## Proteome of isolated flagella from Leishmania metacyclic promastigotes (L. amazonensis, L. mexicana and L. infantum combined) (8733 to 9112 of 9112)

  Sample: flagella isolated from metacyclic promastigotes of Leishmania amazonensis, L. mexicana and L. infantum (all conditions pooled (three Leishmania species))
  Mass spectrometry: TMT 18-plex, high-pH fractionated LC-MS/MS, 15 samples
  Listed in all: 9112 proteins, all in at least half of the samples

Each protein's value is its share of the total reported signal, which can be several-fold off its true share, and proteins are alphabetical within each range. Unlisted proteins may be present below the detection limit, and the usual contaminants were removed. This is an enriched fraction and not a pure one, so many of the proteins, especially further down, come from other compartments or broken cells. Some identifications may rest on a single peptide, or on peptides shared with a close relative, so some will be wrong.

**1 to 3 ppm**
  RNA binding protein, putative (CGC20_0325)
  Cytochrome c domain-containing protein (CGC20_0560)
  Uncharacterized protein (CGC20_10290)
  Geranylgeranyl transferase type-2 subunit alpha (CGC20_10900)
  Uncharacterized protein (CGC20_12955)
  Structural maintenance of chromosomes protein (CGC20_14970)
  Uncharacterized protein (CGC20_15120)
  Nucleotidyltransferase domain family protein (CGC20_15675)
  Hypothetical_protein_conserved (CGC20_19370)
  Integral membrane protein (CGC20_20215)
  Alpha-1,3/1,6-mannosyltransferase ALG2 (CGC20_21365)
  RecF/RecN/SMC N terminal domain family protein (CGC20_22160)
  ImpB/mucB/samB family protein (CGC20_22560)
  Hypothetical_protein_conserved (CGC20_23010)
  Calponin_homology_(CH)_domain_containing_protein_ putative/Pfam:PF00307 (CGC20_27480)
  Zinc carboxypeptidase family protein (CGC20_27900)
  Glycerophosphoryl diester phosphodiesterase family protein (CGC20_28610)
  RNA helicase (CGC20_28830)
  Cilia- and flagella-associated protein 36 (CGC20_29200)
  UspA domain-containing protein (CGC20_30755)
  Aminotransferase class IV family protein (CGC20_32345)
  Hypothetical_protein (CGC20_33310)
  Peptidase M41 family protein (CGC20_34085)
  Ankyrin repeats (Many copies) family protein (CGC20_37250)
  ER membrane protein complex subunit 2 (CGC20_37930)
  NADP oxidoreductase coenzyme F420-dependent family protein (CGC20_38270)
  Uncharacterized protein (CGC20_38800)
  PX domain family protein (CGC20_38845)
  BT1_family/MFS/sugar_transport_protein_putative/P fam:PF03092/Pfam:PF13347 (CGC20_4170)
  PQ loop repeat family protein (CGC20_5465)
  Translation machinery associated TMA7 family protein (CGC20_6455)
  Zinc finger, C3HC4 type (RING finger) family protein (CGC20_7900)
  Hypothetical_protein_conserved (CGC20_8430)
  Uncharacterized protein (CGC20_9835)
  Uncharacterized protein (CGC21_11185)
  PHD-like zinc-binding domain family protein (CGC21_14685)
  Uncharacterized protein (CGC21_17130)
  acetate--CoA ligase (CGC21_17420)
  Tubulin binding cofactor C family protein (CGC21_19300)
  Uncharacterized protein (CGC21_19350)
  CRAL/TRIO domain family protein (CGC21_20220)
  Cytochrome-b5 reductase, putative (CGC21_20780)
  Integral membrane protein (CGC21_2740)
  NLI interacting factor-like phosphatase family protein (CGC21_30385)
  non-specific serine/threonine protein kinase (CGC21_33810)
  Uncharacterized protein (CGC21_33960)
  DUF4833 domain-containing protein (CGC21_34140)
  Uncharacterized protein (CGC21_4050)
  Cytochrome c oxidase subunit 1 (COI)
  CCHC-type domain-containing protein (CUR178_00166)
  Mitochondrial RNA binding complex 1 subunit (CUR178_00515)
  EF-hand domain-containing protein (CUR178_00652)
  Protein kinase (CUR178_01183)
  RanBP2-type domain-containing protein (CUR178_01444)
  Uncharacterized protein (CUR178_04787)
  SURP motif domain-containing protein (CUR178_06431)
  Cyclin 1 (CUR178_07194)
  Mitochondrial import inner membrane translocase subunit TIM22 (CUR178_07245)
  Putative cyclophilin 7 (CYP7)
  Glucose-6-phosphate 1-dehydrogenase (G6PD)
  Rhodanese domain-containing protein (GH5_00885)
  HD/PDEase domain-containing protein (GH5_02223)
  Midasin (GH5_05936)
  Chromatin binding protein (GH5_06601)
  ARP2/3 complex subunit (GH5_06970)
  RING-type domain-containing protein (GH5_07612)
  Uncharacterized protein (JIQ42_01404)
  MPN domain-containing protein (JIQ42_02189)
  Neutral sphingomyelinase activation associated factor-like protein (JIQ42_06354)
  Uncharacterized protein (JIQ42_07259)
  CYTH_domain_containing_protein (LBRM2904_19.0610)
  Dynein_heavy_chain (LBRM2904_28.0640)
  Domain_of_uncharacterized_function_(DUF4586) (LBRM2904_29.2680)
  AMP-binding_enzyme (LBRM2904_30.0610)
  Hypothetical_protein (LBRM2904_30.3390)
  Holliday-junction resolvase-like of SPT6/SH2 domain containing protein (LBRM2904_33.3560)
  Paraflagellar rod protein (LBRM_05_0900)
  Cytochrome c1, heme protein,mitochondrial (LBRM_07_0060)
  Uncharacterized protein (LBRM_14_1290)
  Kinesin (LBRM_23_1860)
  HECT domain-containing protein (LBRM_26_2300)
  Dynein heavy chain linker domain-containing protein (LDBPK_070530)
  Uncharacterized protein (LDBPK_080270)
  PUM-HD domain-containing protein (LDBPK_120330)
  Uncharacterized protein (LDBPK_160710)
  Formin, putative (LDBPK_241130)
  Short chain dehydrogenase/reductase, putative (LDBPK_241890)
  RRM domain-containing protein (LDBPK_261040)
  ATP-binding cassette protein subfamily A, member 8, putative (LDBPK_270830)
  MEX67-like NTF2-like domain-containing protein (LDBPK_271580)
  NF-kappa-B-activating protein C-terminal domain-containing protein (LDBPK_330610)
  Sel1 repeat, putative (LdCL_070011400)
  Surface antigen-like protein (LdCL_090016800)
  Dual specificity phosphatase, catalytic domain containing protein, putative (LdCL_130012000)
  RNA binding protein, putative (LdCL_190007900)
  U3 snoRNA-associated protein UTP11, putative (LdCL_190011700)
  Uncharacterized protein (LdCL_260029400)
  Uncharacterized protein (LdCL_300031900)
  Uncharacterized protein (LdCL_310018400)
  Uncharacterized protein (LdCL_310034300)
  Microtubule-binding protein MIP-T3, putative (LdCL_320021000)
  Uncharacterized protein (LdCL_320032000)
  Golgi reassembly stacking protein (GRASP-like), putative (LdCL_330032200)
  Flagellar Member 8 (LdCL_330039900)
  Uncharacterized protein (LdCL_350019500)
  Zinc finger protein, putative (LdCL_350040500)
  Nop14-like_family_putative/Pfam:PF04147 (LDHU3_02.0800)
  Hypothetical_protein_conserved (LDHU3_04.1090)
  Topoisomerase-related_function_protein-like_prote in/GeneDB:LmjF.07.0700 (LDHU3_07.0950)
  RNA_recognition_motif_(A.k.a._RRM_RBD_or_RNP_doma in)/RNA_recognition_motif._(A.k.a._RRM_RBD_or_RNP_domain)_p utative/Pfam:PF14259/Pfam:PF00076/Pfam:PF13893 (LDHU3_10.1080)
  Calcium-activated_chloride_channel_putative/Pfam: PF04547 (LDHU3_13.0820)
  tRNA (guanine(26)-N(2))-dimethyltransferase (LDHU3_13.1040)
  Hypothetical_protein_conserved (LDHU3_13.1140)
  Iron-sulfur_assembly_protein_1_putative/GeneDB:Lm jF.16.0830 (LDHU3_16.1000)
  RNA_recognition_motif._(A.k.a._RRM_RBD_or_RNP_dom ain)/RNA_recognition_motif_(A.k.a._RRM_RBD_or_RNP_domain)_p utative/Pfam:PF00076/Pfam:PF14259/Pfam:PF13893 (LDHU3_24.2290)
  Hypothetical_protein_conserved (LDHU3_29.2930)
  RNA_recognition_motif._(A.k.a._RRM_RBD_or_RNP_dom ain)_putative/Pfam:PF00076 (LDHU3_31.1750)
  Hypothetical_protein_conserved (LDHU3_33.0850)
  Cysteine_peptidase_Clan_CA_family_C51_putative/Ge neDB:LmjF.33.2850 (LDHU3_33.4180)
  serine C-palmitoyltransferase (LDHU3_35.0410)
  Ribosome biogenesis protein NSA1 (LgM4147LRVhigh.09.00270.00020)
  HEAT repeat-containing protein 1 (LgM4147LRVhigh.20.00830.00220)
  G domain-containing protein (LgM4147LRVhigh.25.01220.00470)
  Exonuclease domain-containing protein (LgM4147LRVhigh.29.01580.00310)
  FCP1 homology domain-containing protein (LgM4147LRVhigh.32.01860.00100)
  Uncharacterized protein (LgM4147LRVhigh.32.01860.00520)
  Ubiquinone biosynthesis O-methyltransferase, mitochondrial (LgM4147LRVhigh.34.02200.00050)
  Succinate-semialdehyde dehydrogenase, mitochondrial (LgM4147LRVhigh.35.02240.00570)
  Meckel_syndrome_type_6_protein_-_putative (LINF_010012400)
  DNA_repair_helicase_-_putative (LINF_030010700)
  Hypothetical_protein_-_conserved (LINF_050014000)
  CPSF_A_subunit_region_containing_protein_-_putative (LINF_050014100)
  Hypothetical_protein_-_conserved (LINF_060011000)
  Palmitoyltransferase (LINF_090012300)
  PUB_domain_containing_protein_-_putative (LINF_110014900)
  SPFH_domain_/_Band_7_family_-_putative (LINF_190018300)
  Hypoxanthine phosphoribosyltransferase (LINF_210014900)
  Galactose_oxidase_-_central_domain /Kelch_motif_containing_protein_-_putative (LINF_220016300)
  RING-type E3 ubiquitin transferase (LINF_230008100)
  TPR_repeat_-_putative (LINF_240008800)
  Hypothetical_protein_-_conserved (LINF_240016100)
  Hypothetical_protein_-_conserved (LINF_250010300)
  Amastin_surface_glycoprotein_-_putative (LINF_280017000)
  Hypothetical_protein (LINF_280021900)
  non-specific serine/threonine protein kinase (LINF_290007300)
  Flagellar_Member_6 (LINF_290016300)
  Hypothetical_protein_-_conserved (LINF_300024400)
  Phosphate_transport_(Pho88)_-_putative (LINF_330027800)
  Hypothetical_protein_-_conserved (LINF_340027000)
  Hypothetical_protein_-_conserved (LINF_350028400)
  Hypothetical_protein_-_conserved (LINF_350057200)
  Hypothetical_protein_-_conserved (LINF_360053700)
  Pre-mRNA-splicing_factor_CWC22_-_putative (LINF_360061100)
  Uncharacterized protein (LINJ_06_1160)
  Uncharacterized protein (LINJ_09_1320)
  Uncharacterized protein (LINJ_17_0550)
  C3H1-type domain-containing protein (LINJ_22_0570)
  Uncharacterized protein (LINJ_23_1140)
  Uncharacterized protein (LINJ_24_0070)
  Uncharacterized protein (LINJ_29_1650)
  DNA/RNA-binding protein Alba-like domain-containing protein (LINJ_34_2410)
  Vps52 coiled-coil domain-containing protein (LINJ_34_2490)
  Uncharacterized protein (LINJ_34_3880)
  Putative vacuolar ATP synthase subunit d (LINJ_35_0710)
  Ribosomal protein L32-like protein (LINJ_35_1950)
  N-acetylglucosamine-6-phosphate deacetylase-like protein (LINJ_36_0040)
  Uncharacterized protein (LINJ_36_3650)
  Uncharacterized protein (LINJ_36_4900)
  Proteophosphoglycan ppg4 (LMJF_08_0980)
  Nucleolar protein 56 (LMJF_10_0210)
  Uncharacterized protein (LMJF_10_0530)
  MICOS complex subunit (LMJF_11_0800)
  Uncharacterized protein (LMJF_13_1050)
  Programmed cell death 6 protein-like protein (LMJF_13_1460)
  Uncharacterized protein (LMJF_15_1500)
  Las1-like protein (LMJF_16_0190)
  Coatomer subunit delta (LMJF_16_1180)
  Raptor N-terminal CASPase-like domain-containing protein (LMJF_20_1240)
  Nucleosome assembly protein (LMJF_20_1290)
  Uncharacterized protein (LMJF_21_1360)
  DUF7883 domain-containing protein (LMJF_22_0280)
  U2A'/phosphoprotein 32 family A C-terminal domain-containing protein (LMJF_24_0490)
  PH domain-containing protein (LMJF_25_2410)
  Thioredoxin domain-containing protein (LMJF_26_0670)
  RING-type E3 ubiquitin transferase (LMJF_27_1200)
  Schlafen AlbA-2 domain-containing protein (LMJF_27_1430)
  Ubiquitin-like domain-containing protein (LMJF_28_1100)
  Protein kinase domain-containing protein (LMJF_28_1650)
  IQ calmodulin-binding motif family protein (LMJF_29_0130)
  cytochrome-b5 reductase (LMJF_30_0610)
  Succinyl-CoA:3-ketoacid-coenzyme A transferase (LMJF_30_1940)
  non-specific serine/threonine protein kinase (LMJF_30_3580)
  Putative zinc carboxypeptidase (LMJF_33_0200)
  Uncharacterized protein (LMJF_33_0570)
  Sperm-tail PG-rich repeat (LMJF_35_3925)
  Uncharacterized protein (LMJF_36_6570)
  CWF21 domain-containing protein (LMXM_01_0190)
  RING-type domain-containing protein (LMXM_01_0430)
  GPR1/FUN34/yaaH family (LMXM_03_0380)
  GPR1/FUN34/yaaH family (LMXM_03_0400)
  Putative hydrogenase (LMXM_05_0230)
  Nuclear receptor binding factor-like protein (LMXM_05_0520)
  Qb-SNARE protein (LMXM_06_0820)
  Putative kinesin (LMXM_06_1030)
  Uncharacterized protein (LMXM_06_1110)
  Uncharacterized protein (LMXM_07_0570)
  Uncharacterized protein (LMXM_08_0130)
  Uncharacterized protein (LMXM_08_0630)
  ribonuclease Z (LMXM_08_0910)
  Exonuclease domain-containing protein (LMXM_08_29_0540)
  Uncharacterized protein (LMXM_08_29_2850)
  N-acetylglucosaminylphosphatidylinositol deacetylase (LMXM_09_0040)
  Tyrosine specific protein phosphatases domain-containing protein (LMXM_09_0550)
  Srp40 C-terminal domain-containing protein (LMXM_10_0100)
  Probable cytosolic iron-sulfur protein assembly protein CIAO1 homolog (LMXM_10_0110)
  Exonuclease domain-containing protein (LMXM_10_0270)
  Uncharacterized protein (LMXM_11_0390)
  Uncharacterized protein (LMXM_12_0090)
  Uncharacterized protein (LMXM_12_1100)
  Uncharacterized protein (LMXM_12_1150)
  Uncharacterized protein (LMXM_13_0990)
  Putative ecotin (LMXM_15_0520)
  Protein kinase (LMXM_15_1200)
  Phosphoribulokinase/uridine kinase domain-containing protein (LMXM_16_0560)
  Stealth protein CR3 conserved region 3 domain-containing protein (LMXM_16_1005)
  LSM domain-containing protein (LMXM_16_1250)
  Clu domain-containing protein (LMXM_16_1640)
  Uncharacterized protein (LMXM_17_0733)
  MSP domain-containing protein (LMXM_17_1210)
  RING-type E3 ubiquitin transferase (LMXM_18_1570)
  Putative chaperone protein DNAj (LMXM_18_1650)
  Protein-serine/threonine kinase (LMXM_20_0280)
  Probable Zinc-ribbon domain-containing protein (LMXM_20_0950)
  Protein kinase domain-containing protein (LMXM_21_0823)
  mRNA (guanine-N(7))-methyltransferase (LMXM_22_0090)
  Uncharacterized protein (LMXM_22_0970)
  Metallo-beta-lactamase domain-containing protein (LMXM_22_1130)
  Uncharacterized protein (LMXM_23_1155)
  Putative replication factor C, subunit 1 (LMXM_24_0990)
  B30.2/SPRY domain-containing protein (LMXM_24_1870)
  Cullin-like protein-like protein (LMXM_24_2290)
  Uncharacterized protein (LMXM_25_0400)
  SEC7 domain-containing protein (LMXM_25_0860)
  Uncharacterized protein (LMXM_25_0900)
  Histone RNA hairpin-binding protein RNA-binding domain-containing protein (LMXM_25_0920)
  Uncharacterized protein (LMXM_25_1940)
  NAD-dependent protein deacetylase (LMXM_26_0210)
  Uncharacterized protein (LMXM_26_2600)
  Transmembrane protein (LMXM_27_0260)
  Uncharacterized protein (LMXM_27_0480)
  Small nuclear ribonucleoprotein protein,putative (LMXM_27_1970)
  Roadblock/LAMTOR2 domain-containing protein (LMXM_28_0705)
  Uncharacterized protein (LMXM_28_0880)
  Oxidoreductase-like protein (LMXM_28_0940)
  LSM domain-containing protein (LMXM_28_0970)
  SRP9 domain-containing protein (LMXM_28_2810)
  GRAM domain-containing protein (LMXM_29_2720)
  Putative mitogen-activated protein kinase 5 (LMXM_29_2910)
  Leucine-rich repeat protein (LRRP) (LMXM_30_1600)
  Vacuolar protein sorting-associated protein 29 (LMXM_31_1050)
  Uncharacterized protein (LMXM_31_1130)
  Conserved oligomeric Golgi complex subunit 5 (LMXM_31_3190)
  Mitochondrial RNA binding protein (LMXM_31_3340)
  Uncharacterized protein (LMXM_32_0160)
  Uncharacterized protein (LMXM_32_1370)
  RRM domain-containing protein (LMXM_32_1460)
  Protein HGH1 homolog (LMXM_32_2050)
  Nuclear cap binding complex subunit CBP110 (LMXM_33_0590)
  ATP-dependent RNA helicase-like protein (LMXM_33_1190)
  Uncharacterized protein (LMXM_33_2160)
  PNPLA domain-containing protein (LMXM_33_2910)
  Uncharacterized protein (LMXM_33_4100)
  NADH dehydrogenase [ubiquinone] 1 beta subcomplex subunit 11, mitochondrial (LMXM_33_4320)
  NADH-ubiquinone oxidoreductase complex I subunit (LMXM_34_0220)
  Fungal lipase-like domain-containing protein (LMXM_34_2140)
  J domain-containing protein (LMXM_34_3090)
  Uncharacterized protein (LMXM_34_3640)
  Spindle assembly abnormal protein 6 N-terminal domain-containing protein (LMXM_34_4280)
  BART domain-containing protein (LMXM_34_4480)
  Uncharacterized protein (LMXM_34_5220)
  mRNA (guanine-N(7))-methyltransferase (LMXM_36_0120)
  Uncharacterized protein (LMXM_36_0770)
  Saposin B-type domain-containing protein (LMXM_36_5000)
  Nitroreductase domain-containing protein (LMXM_36_5830)
  Uncharacterized protein (LMXM_36_6500)
  Chorein N-terminal domain-containing protein (LPMP_071240)
  Arginine N-methyltransferase-like protein (LPMP_120950)
  Mitochondrial processing peptidase alpha subunit, putative (LPMP_130760)
  Glucosidase II subunit alpha (LPMP_180090)
  Cullin-like protein (LPMP_242260)
  Growth arrest-specific protein 8 domain-containing protein (LSCM1_00194)
  NADH-ubiquinone oxidoreductase complex I subunit (LSCM1_00377)
  Ubiquitin thioesterase OTU (LSCM1_00637)
  ALMS motif domain-containing protein (LSCM1_01813)
  Uncharacterized protein (LSCM1_03089)
  Cyclic nucleotide-binding domain-containing protein (LSCM1_03496)
  Uncharacterized protein (LSCM1_04552)
  methionine--tRNA ligase (LSCM1_04669)
  AAA+ ATPase domain-containing protein (LSCM1_05985)
  Cytochrome c oxidase assembly factor-like protein (LSCM1_06425)
  Uncharacterized protein (LSCM1_06919)
  Axonemal dynein light chain (LSCM1_07460)
  Uncharacterized protein (LSCM1_07967)
  Leucine-rich repeat protein (LSCM4_00157)
  Kinesin motor domain-containing protein (LSCM4_00551)
  Sm domain-containing protein (LSCM4_04984)
  Zinc finger Mcm10/DnaG-type domain-containing protein (LSCM4_05247)
  Leucine-rich repeat protein (LSCM4_06029)
  Uncharacterized protein (LSCM4_06302)
  Paraflagellar rod component par4, putative (LtaPh_0500500)
  Uncharacterized protein (LtaPh_1109300)
  Leucine-rich repeat protein (LtaPh_1710700)
  Uncharacterized protein (LtaPh_1715200)
  Exportin-1/Importin-beta-like domain-containing protein (LtaPh_2002200)
  Dynein intermediate-chain-like protein (LtaPh_2402700)
  Rab-GAP TBC domain-containing protein (LtaPh_2410400)
  Calpain-like cysteine peptidase, putative (LtaPh_2705081)
  60S acidic ribosomal protein P0, putative (LtaPh_2714701)
  Mannosyl-oligosaccharide glucosidase (LtaPh_2822800)
  C2HC/C3H-type domain-containing protein (LtaPh_2903000)
  U-box domain protein, putative (LtaPh_2908200)
  Lysine--tRNA ligase (LtaPh_3001900)
  G domain-containing protein (LtaPh_3009700)
  Uncharacterized protein (LtaPh_3203900)
  Uncharacterized protein (LtaPh_3431100)
  Arginase (LtaPh_3515400)
  Protein kinase, putative (LtaPh_3549800)
  Large ribosomal subunit protein eL22 (LtaPh_3633700)
  Leishmanolysin (LtaPh_9902401)
  Proteophosphoglycan (ppg2)
  Rab5b (Rab5b)

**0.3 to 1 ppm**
  Actin-like protein 2 (ALP2)
  Uncharacterized protein (CGC20_10735)
  Proteophosphoglycan ppg4 (CGC20_3045)
  Adenylyltransferase and sulfurtransferase MOCS3 homolog (CGC20_32540)
  Hypothetical_protein (CGC20_32950)
  WD domain, G-beta repeat family protein (CGC21_11050)
  Mnd1 family protein (CGC21_16130)
  FYVE-type domain-containing protein (CUR178_03876)
  Trichohyalin-plectin-homology domain-containing protein (GH5_04530)
  HASPB1 protein (HASPB1)
  Uncharacterized protein (LDBPK_323440)
  Uncharacterized protein (LdCL_250023700)
  Uncharacterized protein (LdCL_290015100)
  Hypothetical_protein_conserved (LDHU3_07.1180)
  Galactofuranosyltransferase_lpg1-like_protein/Gen eDB:LmjF.26.0550 (LDHU3_26.0690)
  CRAL/TRIO_domain_containing_protein_putative/Pfam:PF00650 (LDHU3_31.0460)
  Heat shock protein DNAJ, putative (LgM4147LRVhigh.22.01020.00080)
  Dual_specificity_phosphatase-__catalytic_domain_containing_protein_-__putative (LINF_090011400)
  Tb-292_membrane_associated_protein-like_protein (LINF_150010300)
  non-specific serine/threonine protein kinase (LINJ_30_3640)
  Uncharacterized protein (LINJ_31_2970)
  Uncharacterized protein (LMJF_18_0970)
  Ankyrin repeat protein (LMJF_19_1130)
  Putative RNA-binding protein, UPB2 (LMJF_25_0500)
  Uncharacterized protein (LMJF_25_1800)
  tRNA-dihydrouridine(16/17) synthase (LMJF_31_1930)
  Ubiquitin carboxyl-terminal hydrolase (LMJF_34_4060)
  Putative RNA-editing complex protein MP81 (LMXM_02_0410)
  Intraflagellar transport protein C3 (LMXM_08_29_2760)
  Guanine nucleotide-binding protein-like protein (LMXM_14_0760)
  Uncharacterized protein (LMXM_17_0530)
  tRNA (Uracil-5-)-methyltransferase (LMXM_20_1710)
  Anaphase-promoting complex subunit 4 WD40 domain-containing protein (LMXM_24_0930)
  SET domain-containing protein (LMXM_24_1750)
  peptidyl-tRNA hydrolase (LMXM_29_2420)
  G domain-containing protein (LMXM_31_3020)
  Putative GTPase protein (LMXM_32_2400)
  Uncharacterized protein (LMXM_33_1130)
  Uncharacterized protein (LMXM_36_3600)
  Uncharacterized protein (LMXM_36_5470)
  RanBD1 domain-containing protein (LMXM_36_6160)
  Paraflagellar rod protein-like protein (LPMP_271830)
  non-specific serine/threonine protein kinase (LPMP_303540)
  RNA helicase (LSCM1_02350)
  Acyl-CoA dehydrogenase, mitochondrial (LSCM1_07303)
  Uncharacterized protein (LSCM4_01822)
  Uncharacterized protein (LtaPh_1207741)
  Uncharacterized protein (LtaPh_2214900)
  Poly-zinc finger protein 2, putative (LtaPh_3616200)